# PI 18:2

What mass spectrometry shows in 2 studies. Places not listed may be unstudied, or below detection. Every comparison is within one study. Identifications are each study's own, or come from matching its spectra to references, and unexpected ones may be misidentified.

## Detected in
  cultured cells (Trypanosoma brucei brucei); 2 studies

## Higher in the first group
  MMV688279 (0.5 µM, 5 h) vs DMSO [cultured bloodstream-form Trypanosoma brucei brucei strain 427 cells]: 2.6× (n=4)
  MMV688776 (0.5 µM, 5 h) vs DMSO [cultured bloodstream-form Trypanosoma brucei brucei strain 427 cells]: 1.7× (n=3)
  MMV688796 (0.5 µM, 5 h) vs DMSO [cultured bloodstream-form Trypanosoma brucei brucei strain 427 cells]: 2.4× (n=3)
  MMV688797 (0.5 µM, 5 h) vs DMSO [cultured bloodstream-form Trypanosoma brucei brucei strain 427 cells]: 2.4× (n=4)
  MMV688958 (0.5 µM, 5 h) vs DMSO [cultured bloodstream-form Trypanosoma brucei brucei strain 427 cells]: 1.9× (n=4)
  MIPS15 (1 µM, 5 h) vs DMSO [cultured bloodstream-form Trypanosoma brucei brucei strain 427 cells]: 1.5× (n=4)